**LDBPK_141450 Inositol-3-phosphate synthase in Leishmania donovani**

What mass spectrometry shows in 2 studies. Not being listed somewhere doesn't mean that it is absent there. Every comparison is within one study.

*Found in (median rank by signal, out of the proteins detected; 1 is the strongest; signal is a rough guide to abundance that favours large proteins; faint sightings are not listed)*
axenic amastigotes — #61 of 2500 (1 study)
cultured cells — #220 of 5800 (2 studies, 180 to 270)

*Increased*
Leishmania donovani ornithine decarboxylase deletion (del-odc) promastigotes; 24 h putrescine starvation vs putrescine-supplemented 0 h: 1.4× (n=3)
Leishmania donovani ornithine decarboxylase deletion (del-odc) promastigotes; 48 h putrescine starvation vs putrescine-supplemented 0 h: 1.4× (n=3)
Leishmania donovani spermidine synthase deletion (del-spdsyn) promastigotes; 24 h spermidine starvation vs spermidine-supplemented 0 h: 1.4× (n=3)
Leishmania donovani spermidine synthase deletion (del-spdsyn) promastigotes; 48 h spermidine starvation vs spermidine-supplemented 0 h: 1.7× (n=3)